Mus musculus Protein NipSnap homolog 3B (Nipsnap3b) [Q9CQE1] (entries 1 to 163 of 326)

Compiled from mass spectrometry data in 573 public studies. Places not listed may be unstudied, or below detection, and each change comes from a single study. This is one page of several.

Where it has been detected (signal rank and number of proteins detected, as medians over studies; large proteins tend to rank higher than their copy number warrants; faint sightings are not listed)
  hematopoietic progenitor cells [#540 of 6600 (1 study)]
  intestinal epithelial cells [#1000 of 7300 (1 study)]
  primary neurons [#1200 of 9200 (1 study)]
  cortical cultures (Mus musculus with Human alphaherpesvirus 1) [#810 of 4100 (1 study)]
  Hoxb8-derived neutrophils [#790 of 3900 (1 study)]
  Hoxb8 progenitor cells [#900 of 4800 (1 study)]
  liver [#910 of 4600 (92 studies, middle half 720 to 1200)]
  peritoneal macrophages [#1100 of 6800 (1 study)]
  reprogrammed hepatocytes [#870 of 3800 (1 study)]
  cortical cultures [#940 of 4200 (1 study)]
  gastric epithelial cells [#980 of 4400 (1 study)]
  hepatocytes [#930 of 3900 (5 studies, 330 to 1900)]
  cultured microglia [#1300 of 7000 (1 study)]
  primary hepatocytes [#1100 of 4900 (2 studies, 540 to 1600)]
  small intestine epithelium [#1000 of 4200 (2 studies, 780 to 1200)]
  sperm [#1000 of 4200 (3 studies, 740 to 1100)]
  splenic red pulp macrophages [#1300 of 6400 (1 study)]
  blood myeloid cells [#1200 of 6000 (1 study)]
  alveolar macrophages [#1000 of 4000 (1 study)]
  kidney glomerulus [#1500 of 8800 (1 study)]
  Hoxb8-derived macrophages [#1200 of 5100 (2 studies, 1100 to 1300)]
  pancreatic islets [#1300 of 5700 (6 studies, 710 to 2100)]
  calvarial osteoblasts [#1200 of 4800 (1 study)]
  hippocampal neurons [#1500 of 7300 (2 studies, 1400 to 1600)]
  cortex [#1100 of 4200 (3 studies, 850 to 1800)]
  IMG microglial cells [#1600 of 7700 (2 studies, 1400 to 1700)]
  orthotopic ovarian tumor [#550 of 930 (1 study)]
  preosteoclasts [#1400 of 5600 (1 study)]
  gonadal adipose tissue [#1500 of 6400 (1 study)]
  bone marrow-derived dendritic cells (Mus musculus with Murine coronavirus) [#960 of 2600 (1 study)]
  activated B cells [#1700 of 7800 (2 studies, 1000 to 2300)]
  distal colon [#1500 of 6000 (1 study)]
  dorsal root ganglion [#1700 of 7900 (3 studies, 840 to 2000)]
  bone marrow-derived dendritic cells [#980 of 2600 (1 study)]
  CD4+ T cells [#1600 of 7100 (7 studies, 800 to 3000)]
  macrophages [#1400 of 5500 (2 studies, 1000 to 1900)]
  proximal colon [#1500 of 5900 (1 study)]
  epididymal white adipose tissue [#1500 of 5500 (4 studies, 710 to 2600)]
  back skin dermis [#870 of 1900 (1 study)]
  stomach [#1800 of 7700 (3 studies, 1600 to 2300)]
  colon (Mus musculus with Citrobacter rodentium) [#1400 of 4700 (1 study)]
  ileum [#1300 of 3800 (2 studies, 1000 to 1500)]
  natural killer cells [#1400 of 4600 (2 studies)]
  marginal zone B cells [#1500 of 4900 (1 study)]
  splenic marginal zone B cells [#1500 of 4900 (1 study)]
  ovary [#1800 of 6900 (2 studies, 1400 to 2100)]
  Hoxb8-FL cells [#1100 of 2600 (1 study)]
  jejunum [#1600 of 5400 (3 studies, 900 to 1800)]
  colon enterocytes [#840 of 1500 (1 study)]
  brain endothelial cells [#1500 of 4900 (4 studies, 920 to 3800)]
  kidney tubules [#1700 of 6100 (2 studies, 1500 to 1900)]
  gonadal white adipocytes [#1900 of 7600 (1 study)]
  intestinal organoids [#1600 of 5300 (2 studies, 1200 to 2100)]
  MIN6 cells [#1700 of 5600 (2 studies, 1500 to 1800)]
  cortical neurons [#1600 of 5200 (8 studies, middle half 1300 to 2200)]
  bone marrow-derived macrophages [#1600 of 5100 (11 studies, middle half 1300 to 2100)]
  spleen B cells [#1700 of 5900 (2 studies, 1300 to 2100)]
  inhibitory forebrain neurons [#1400 of 3800 (1 study)]
  Th2 cells [#1900 of 7200 (2 studies, 430 to 3400)]
  Hepa 1-6 cells [#1800 of 6100 (2 studies, 1000 to 2500)]
  sciatic nerve [#1800 of 6400 (5 studies, 1600 to 2400)]
  kidney [#1800 of 5700 (21 studies, middle half 1500 to 2100)]
  hypothalamus [#1600 of 5000 (8 studies, middle half 1300 to 2000)]
  cecum [#1500 of 4200 (1 study)]
  osteoclasts [#1400 of 3400 (1 study)]
  spinal cord [#1400 of 3500 (3 studies, 970 to 2000)]
  mixed forebrain culture [#1400 of 3300 (1 study)]
  thoracic aorta [#2100 of 7900 (1 study)]
  T cells [#1800 of 6100 (3 studies, 1500 to 3300)]
  adipose tissue [#1900 of 6500 (1 study)]
  activated T cells [#1200 of 2300 (1 study)]
  colon absorptive progenitor cells [#980 of 1600 (1 study)]
  microglia [#1900 of 6100 (8 studies, middle half 1200 to 2200)]
  circle of Willis [#1600 of 4000 (1 study)]
  neuroblastoma tumor [#2200 of 8200 (2 studies, 1700 to 2800)]
  ear dermis [#1100 of 2000 (1 study)]
  dorsal root ganglion macrophages [#1100 of 1900 (1 study)]
  brainstem [#1700 of 5000 (2 studies, 900 to 2600)]
  forebrain [#2200 of 7600 (1 study)]
  C2C12 cells [#1900 of 6100 (2 studies, 760 to 3100)]
  colon [#1600 of 3900 (9 studies, middle half 1500 to 1900)]
  Neuro-2a cells [#2100 of 7200 (2 studies, 1800 to 2500)]
  astrocytes [#2100 of 6800 (2 studies, 1400 to 2800)]
  small intestine [#2000 of 6000 (2 studies, 1600 to 2300)]
  B16 cells [#1900 of 5600 (1 study)]
  cerebral cortex [#2100 of 6600 (9 studies, middle half 1800 to 2300)]
  glomeruli [#2500 of 9700 (1 study)]
  liver-recruited macrophages [#1700 of 4600 (1 study)]
  colon epithelium (Mus musculus with Citrobacter rodentium) [#2100 of 6300 (1 study)]
  cerebral microvessels [#1200 of 2300 (1 study)]
  visceral adipose tissue [#2100 of 6300 (2 studies, 1900 to 2200)]
  colon crypt stem cells [#1000 of 1600 (1 study)]
  activated splenocytes [#1900 of 5000 (1 study)]
  hepatoma cells [#2400 of 8600 (1 study)]
  cardiac outflow tract [#2100 of 6200 (1 study)]
  spleen [#2100 of 6600 (11 studies, middle half 1400 to 2600)]
  spleen T cells [#1500 of 3300 (1 study)]
  hippocampus [#1800 of 4800 (30 studies, middle half 1600 to 2100)]
  lung [#2100 of 6300 (15 studies, middle half 1100 to 2400)]
  peritoneal mast cells [#1800 of 4700 (1 study)]
  retinal progenitor cells [#1900 of 4700 (1 study)]
  cancer-associated fibroblasts [#2000 of 5500 (1 study)]
  bone marrow [#1900 of 4400 (4 studies, 1500 to 2200)]
  B cells [#2200 of 6000 (3 studies, 1100 to 4200)]
  large intestine [#2400 of 7300 (1 study)]
  neural stem cells [#2300 of 6500 (2 studies, 1900 to 2600)]
  tenocytes [#2200 of 6200 (1 study)]
  C2C12 myotubes [#1700 of 3600 (3 studies, 1100 to 1800)]
  midbrain [#2000 of 5100 (1 study)]
  testis [#2100 of 5500 (8 studies, middle half 1600 to 2800)]
  bone marrow inflammatory monocytes [#2300 of 6700 (1 study)]
  kidney (Mus musculus with Mouse kidney parvovirus) [#1300 of 2100 (1 study)]
  posterior presomitic mesoderm [#2500 of 7400 (1 study)]
  pancreatic epithelial cells [#2100 of 5400 (1 study)]
  N9 microglia [#2300 of 6300 (1 study)]
  thymus [#2600 of 7800 (3 studies, 2100 to 2700)]
  pericytes [#2100 of 5000 (1 study)]
  brown adipose tissue [#2000 of 4600 (9 studies, middle half 1800 to 2300)]
  brain [#2200 of 5800 (34 studies, middle half 1700 to 2900)]
  AML cells [#2200 of 5600 (1 study)]
  somites [#2600 of 7500 (1 study)]
  pluripotent stem cells [#2500 of 7000 (1 study)]
  RAW264.7 cells [#2100 of 4900 (3 studies, 530 to 2200)]
  MutuDC cells [#2400 of 6400 (1 study)]
  cerebellum [#2400 of 6000 (5 studies, 1500 to 3700)]
  nucleus accumbens [#2200 of 5400 (1 study)]
  anterior presomitic mesoderm [#2700 of 7500 (1 study)]
  bone marrow monocytes [#2000 of 4100 (1 study)]
  lung neutrophils [#2000 of 4000 (2 studies, 1500 to 2400)]
  RAW264.7 cells (Mus musculus with Streptococcus suis) [#1600 of 2800 (1 study)]
  subcutaneous adipose tissue [#2400 of 6200 (2 studies, 2400 to 2500)]
  cortical neurons (Mus musculus with West Nile virus) [#2200 of 4800 (1 study)]
  BV-2 cells [#2500 of 6200 (3 studies, 1400 to 4100)]
  AML12 cells [#2400 of 5800 (2 studies, 1400 to 3400)]
  CD8+ T cells [#2600 of 6800 (9 studies, middle half 1600 to 3300)]
  intestine [#2400 of 6000 (4 studies, 840 to 2900)]
  embryonic cerebral cortex [#2500 of 6200 (2 studies, 2100 to 2800)]
  peritoneal exudate cells [#2200 of 4700 (1 study)]
  blastocyst [#2100 of 4400 (3 studies, 2100 to 2700)]
  Y1 cells [#1900 of 3400 (1 study)]
  primary myoblasts [#2300 of 5000 (2 studies, 2000 to 2600)]
  subcutaneous white adipose tissue [#2500 of 6100 (3 studies, 1500 to 2800)]
  cortical GFP-negative cells [#2000 of 3900 (2 studies, 1700 to 2300)]
  fetal liver HSPCs [#2000 of 3800 (1 study)]
  lung fibroblasts [#2700 of 7100 (1 study)]
  mesangial cells [#1900 of 3500 (1 study)]
  embryonic stem cells [#2400 of 5300 (15 studies, middle half 1800 to 2900)]
  glomerular endothelial cells [#2100 of 4000 (1 study)]
  retina [#2200 of 4600 (8 studies, middle half 1700 to 2300)]
  γδT17 cells [#2600 of 6100 (1 study)]
  cardiomyocytes [#2500 of 5800 (2 studies, 1800 to 3300)]
  J774A.1 cells [#2600 of 5900 (1 study)]
  quadriceps muscle [#2100 of 4000 (1 study)]
  T-cell blasts [#2200 of 4100 (1 study)]
  bone marrow neutrophils [#2100 of 4000 (3 studies, 2000 to 2200)]
  late 2-cell embryo [#2400 of 5200 (2 studies, 2300 to 2600)]
  medial prefrontal cortex [#1700 of 2400 (1 study)]
  spinal cord neural stem cells [#2500 of 5400 (1 study)]
  naive CD8+ T cells [#2400 of 4700 (2 studies, 1500 to 3200)]
  cortical astrocytes [#2800 of 6500 (1 study)]
  cultured hippocampal neurons [#2300 of 4400 (1 study)]
  fibroblasts [#3100 of 7900 (1 study)]
  corpus callosum [#2500 of 5100 (2 studies, 2300 to 2700)]